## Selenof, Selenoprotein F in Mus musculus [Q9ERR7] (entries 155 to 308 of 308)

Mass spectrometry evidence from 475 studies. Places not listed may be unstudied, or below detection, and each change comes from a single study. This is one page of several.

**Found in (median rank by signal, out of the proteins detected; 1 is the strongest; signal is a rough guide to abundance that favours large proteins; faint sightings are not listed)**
* Th17 cells: no. 2000 of 3100 (1 study)
* forebrain: no. 3100 of 7600 (1 study)
* cultured microglia: no. 3000 of 7000 (1 study)
* embryonic stem cells: no. 2600 of 5200 (17 studies, middle half 2400 to 4000)
* visceral adipose tissue: no. 2900 of 6400 (2 studies, 2000 to 3800)
* adipose tissue: no. 2900 of 6500 (1 study)
* spermatogonia: no. 3100 of 7300 (1 study)
* somites: no. 3100 of 7500 (1 study)
* spinal cord neural stem cells: no. 2700 of 5400 (1 study)
* spermatocytes: no. 3000 of 7000 (1 study)
* KP-1 cells: no. 2200 of 3600 (1 study)
* brown adipose tissue: no. 2800 of 6000 (5 studies, 2100 to 4500)
* anterior presomitic mesoderm: no. 3200 of 7500 (1 study)
* mesangial cells: no. 2200 of 3500 (1 study)
* dentate gyrus: no. 2500 of 4700 (1 study)
* retina: no. 2700 of 5300 (6 studies, 2000 to 4100)
* spleen T cells: no. 2200 of 3300 (1 study)
* Y1 cells: no. 2200 of 3400 (1 study)
* neural retina: no. 3000 of 6200 (2 studies, 2600 to 3300)
* Hepa 1-6 cells: no. 3300 of 7800 (1 study)
* cerebral cortex: no. 3100 of 6800 (7 studies, 1900 to 5300)
* bone marrow monocytes: no. 2400 of 4100 (1 study)
* podocytes: no. 2200 of 3500 (1 study)
* preosteoclasts: no. 2800 of 5600 (1 study)
* stomach: no. 3300 of 7700 (3 studies, 3000 to 3900)
* Pfa1 cells: no. 2500 of 4100 (1 study)
* spleen B cells: no. 2800 of 5300 (1 study)
* subcutaneous white adipose tissue: no. 3000 of 6100 (3 studies, 1600 to 3000)
* heart: no. 2600 of 4600 (14 studies, middle half 2100 to 3400)
* cortico-hippocampal neurons: no. 2400 of 3800 (1 study)
* bone marrow-derived dendritic cells: no. 2200 of 3200 (1 study)
* posterior presomitic mesoderm: no. 3300 of 7400 (1 study)
* activated B cells: no. 3400 of 7800 (2 studies, 3400 to 3500)
* AML12 cells: no. 3000 of 5800 (2 studies, 2400 to 3600)
* immortalized bone marrow-derived macrophages: no. 2500 of 3900 (4 studies, 1500 to 4100)
* thymus: no. 3500 of 7900 (2 studies, 2500 to 4400)
* forearm bone: no. 3200 of 6400 (1 study)
* KPK cells: no. 2400 of 3700 (1 study)
* blastocyst: no. 2600 of 4400 (3 studies, 2400 to 3700)
* cortical neurons: no. 3000 of 5800 (4 studies, 2200 to 3600)
* reprogrammed hepatocytes: no. 2500 of 3800 (1 study)
* C2C12 cells: no. 3400 of 7200 (1 study)
* Ba/F3 cells: no. 2800 of 4900 (1 study)
* AML cells: no. 3000 of 5600 (1 study)
* lymph node T cells: no. 3400 of 7000 (1 study)
* T-cell blasts: no. 2600 of 4100 (1 study)
* muscle stem cells: no. 3200 of 5900 (2 studies, 2800 to 3500)
* kidney: no. 3300 of 6600 (11 studies, middle half 2900 to 3600)
* neocortex: no. 3000 of 5100 (1 study)
* gastric epithelial cells: no. 2700 of 4400 (1 study)
* brain: no. 3300 of 6300 (18 studies, middle half 2800 to 3900)
* circle of Willis: no. 2700 of 4000 (1 study)
* thalamus: no. 4000 of 8800 (1 study)
* Th2 cells: no. 3700 of 7200 (2 studies, 3600 to 3700)
* corpus callosum: no. 3100 of 5100 (2 studies, 2800 to 3400)
* kidney glomerulus: no. 4100 of 8800 (1 study)
* cardiac outflow tract: no. 3500 of 6200 (1 study)
* skin: no. 3300 of 5400 (2 studies, 1800 to 4900)
* right ventricle: no. 3200 of 4900 (1 study)
* pelvis: no. 3500 of 6100 (1 study)
* subcutaneous adipose tissue: no. 4200 of 8700 (1 study)
* embryo head: no. 3900 of 7400 (1 study)
* femur: no. 3600 of 6200 (1 study)
* paw skin: no. 3800 of 6900 (2 studies, 2500 to 5100)
* calvaria: no. 3100 of 4600 (1 study)
* cortical neurons (Mus musculus with West Nile virus): no. 3200 of 4800 (1 study)
* mini-oocytes: no. 3600 of 6000 (1 study)
* hippocampal neurons: no. 4000 of 7300 (2 studies, 3400 to 4600)
* thoracic aorta: no. 4200 of 7900 (1 study)
* gonadal adipose tissue: no. 3800 of 6400 (1 study)
* left ventricle: no. 3500 of 5200 (2 studies, 3100 to 3800)
* ML-1 cells: no. 4000 of 7000 (1 study)
* large intestine: no. 4200 of 7300 (1 study)
* CGR8 cells: no. 3800 of 6000 (1 study)
* left atrium: no. 3700 of 5500 (1 study)
* NIH-3T3 cells: no. 4300 of 6800 (2 studies, 4000 to 4500)
* striatum: no. 4600 of 7700 (2 studies, 3000 to 6100)
* LM3 cells: no. 4000 of 5800 (1 study)
* kidney tubules: no. 4300 of 6600 (1 study)
* hypothalamus: no. 4500 of 7100 (2 studies, 4100 to 4900)
* blood myeloid cells: no. 4200 of 6000 (1 study)
* hippocampal graft (Homo sapiens with Mus musculus): no. 5300 of 7600 (1 study)
* primary neurons: no. 5900 of 9200 (1 study)

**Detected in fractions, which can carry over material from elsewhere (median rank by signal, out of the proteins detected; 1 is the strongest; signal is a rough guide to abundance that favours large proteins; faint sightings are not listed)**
* bone marrow, membranes: no. 560 of 8500 (1 study)
* small intestinal epithelial cells, membranes: no. 680 of 6400 (1 study)
* brain microvessels, microvascular fragments: no. 1200 of 9100 (1 study)
* mesothelial cells, membranes: no. 1500 of 6000 (1 study)

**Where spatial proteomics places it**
* cytosol (UniProt gives endoplasmic reticulum): RAW264.7 cells
* endoplasmic reticulum and golgi apparatus: E14TG2a cells

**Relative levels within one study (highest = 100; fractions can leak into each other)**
* spleen 100, lung 81, kidney 46
* MII oocytes 100, late 1-cell embryo 38, blastocyst 26, late 2-cell embryo 7
* microglia 100, BV-2 cells 89, cultured microglia 37
* skeletal muscle 100, bone marrow 98, spleen 88, subcutaneous white adipose tissue 52, down to large intestine 30
* dorsal root ganglion 100, sciatic nerve 52, paw skin 49, dorsal spinal cord 30
* fractions of neural stem cells: whole 100, nucleus 52, cytosol 45
* fractions of 4T1 cells: motile vesicles 100, 2800 g pellet 30, blebbisomes 30, large extracellular vesicles 11, down to small extracellular vesicles 4

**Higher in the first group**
* neonatal vs normal-hearing adult, in cochleae of male BALB/c mice vs cochleae of adult male BALB/c mice: quantified only in Neonate (n=3)
* CYLD-deficient vs wild-type, day 4 of reprogramming, in mouse embryonic fibroblasts and early iPSC colonies during reprogramming with Yamanaka factors: 1.6× (n=3)
* Clpp knockout vs control, both with non-targeting siRNA, in immortalized mouse embryonic fibroblasts: 2× (n=3)
* Clpp knockout plus Lonp1 knockdown vs control, in immortalized mouse embryonic fibroblasts: 1.6× (n=3)
* 2i + LIF medium vs serum + LIF medium, in 46C mouse embryonic stem cells: 2.1× (n=2)
* 4 weeks high-fat diet then 4 weeks chow vs 8 weeks regular chow, in epididymal visceral white adipose tissue of mice: 2.7× (n=5)
* 48 h vs 0 h, in mouse embryonic stem cell-derived gastruloids: 2.1× (n=3)
* 72 h vs 0 h, in mouse embryonic stem cell-derived gastruloids: 1.5× (n=3)
* 96 h vs 0 h, in mouse embryonic stem cell-derived gastruloids: 1.5× (n=3)
* 120 h vs 0 h, in mouse embryonic stem cell-derived gastruloids: 1.6× (n=3)
* heterozygous Chchd10 mutant knock-in vs wild type, in heart tissue of mice: 1.6× (n=4)
* AAV wild-type Rbm20 vs PBS, in wild-type mice, in hearts of mice: 1.4× (n=4)
* Rbm20-R636Q homozygous (DCM) vs wild type, both given PBS, in hearts of mice: 1.3× (n=4)
* differentiated enterocyte-like state (Wnt inhibition with IWP-2) vs crypt-like state (Wnt stimulation with CHIR99021), in mini-gut organoids grown from mouse Lgr5+ intestinal stem cells in Matrigel: 1.9× (n=3)
* differentiated (Wnt inhibition, IWP-2) vs crypt-like (Wnt stimulation, CHIR99021), in mini-gut organoids grown in Matrigel from mouse Lgr5+ intestinal stem cells: 1.8× (n=3)
* DEN-induced tumor vs saline-treated liver, in mitochondria isolated from liver of adult C3H/HeJ mice: 1.6× (n=8)
* DEN-induced tumor vs nontumor tissue of DEN-treated mice, in mitochondria isolated from liver of adult C3H/HeJ mice: 1.6× (n=9)
* hepatocyte Tsc1 knockout with RagA GTP vs wild type, in livers of adult female mice after 24 h fasting: 1.5× (n=4)
* hepatocyte-specific Atg7 knockout vs control, in cytoplasmic fraction of livers from 3-month-old C57BL/6 mice: 2.2×
* hepatocyte Atg7 knockout with p62 S351A vs control, in cytoplasmic fraction of livers from 3-month-old C57BL/6 mice: 2.4×
* hepatocyte Atg7 knockout with p62 T352A vs control, in cytoplasmic fraction of livers from 3-month-old C57BL/6 mice: 2×
* IL-4 vs untreated, in cultured primary mouse mast cells: 1.6× (n=4)
* IgE and IL-4 vs untreated, in cultured primary mouse mast cells: 2.3× (n=4)
* IgE and IL-33 vs untreated, in cultured primary mouse mast cells: 1.5× (n=4)
* IL-4 and IL-33 vs untreated, in cultured primary mouse mast cells: 2.2× (n=4)
* IgE, IL-4 and IL-33 vs untreated, in cultured primary mouse mast cells: 2.1× (n=4)
* cycloheximide vs control, in mouse NIH/3T3 fibroblasts: 3.2× (n=4)
* beta-cell Atg7 knockout vs littermate control, in islets of Langerhans from young adult mice: 2.3× (n=3)
* Pkp2 conditional knockout vs control, in right ventricle of mice: 1.9× (n=5)
* smooth muscle-specific LRP1 knockout vs wild type, in superior mesenteric artery of 14-week-old mice: quantified only in LRP1 knockout (n=4)
* Mov10l1 conditional knockout vs littermate control, in testes of adult mice: 1.5× (n=5)
* proximal tubule megalin deletion vs Cre-negative control, before cardiac arrest and CPR, in 24 h urine collections from adult LRP2(fl/fl);apoE-Cre mice: 2.9× (n=2)

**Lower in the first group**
* LPS + IL-4 stimulation vs naive, in primary B cells from mouse lymph nodes, activated in culture: 2.2× (n=3)
* activated vs naive, in primary B cells from mouse lymph nodes: 1.7× (n=3)
* LPS and IL-4 (24 h) vs naive, in CD19+ B cells sorted from lymph nodes of adult C57BL/6 mice: 1.8× (n=3)
* anti-CD40 (40 h) vs naive, in B cells purified from lymph nodes of adult C57BL/6 mice: 1.7× (n=3)
* anti-CD40 + IL-4 (40 h) vs naive, in B cells purified from lymph nodes of adult C57BL/6 mice: 2.3× (n=3)
* anti-IgM (40 h) vs naive, in B cells purified from lymph nodes of adult C57BL/6 mice: 2.2× (n=3)
* anti-IgM + anti-CD40 (40 h) vs naive, in B cells purified from lymph nodes of adult C57BL/6 mice: 2.3× (n=3); this study has 2 more such comparisons
* Pex2 knockout vs control, in brainstem of 10-day-old mice: 1.5× (n=5)
* CD3/CD28 stimulation for 48 h vs not stimulated, Foxk1 knockout, in CD8+ T cells from wild-type mice: 1.6× (n=4)
* Lonp1 siRNA knockdown (48 h) vs non-targeting siRNA, in immortalized mouse embryonic fibroblasts: quantified only in control (n=3)
* IMT vs vehicle, both on a chow diet, in ultrapure mitochondria isolated from liver of adult male C57BL/6N mice on a chow diet: 1.6× (n=3)
* 32 °C vs 37 °C, both in 350 mOsm/l medium, in quiescent primary lung fibroblasts from mice, grown to confluence in culture: 1.4× (n=2)
* hormone pellet (8 weeks) vs untreated, in prostate tissue of mice: 3.7× (n=7)

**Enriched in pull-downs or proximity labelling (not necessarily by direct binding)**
* wild-type bait pull-down vs control pull-down, in affinity pull-downs from cultured mouse cells: quantified only in wild-type bait (n=3)
* biotin added vs no biotin, after yeast cell uptake, in streptavidin pull-downs from mouse MuTuDC dendritic cells expressing TurboID-IRAP: quantified only in with biotin (n=4)

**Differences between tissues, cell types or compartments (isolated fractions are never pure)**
* MoVes vs small EVs, in extracellular vesicles from mouse 4T1 breast cancer cells: 26× higher (n=3)
* MoVes vs large EVs, in extracellular vesicles from mouse 4T1 breast cancer cells: 7.5× higher (n=3)
* brain capillary fraction vs whole brain lysate, in Mus musculus: 1.6× higher (n=4)
* isolated brain endothelial cells vs full brain tissue, in Mus musculus: 3.4× higher (n=4)
* dorsal spinal cord vs dorsal root ganglia, in Mus musculus: 3.2× lower (n=6)
* lung vs kidney, in Mus musculus: 1.6× higher (n=3)
* lung vs liver, in Mus musculus membranes: 3.3× higher (n=3)
* lung vs liver, ZT7, in Mus musculus nuclear extract: 3.4× higher (n=3)
* nucleus vs whole cell input, in mouse neural stem cells: 1.9× lower (n=4)
* pDC vs cDC2, in Mus musculus: 11× higher (n=4)
* thymus vs spleen, in Mus musculus: quantified only in spleen (n=3)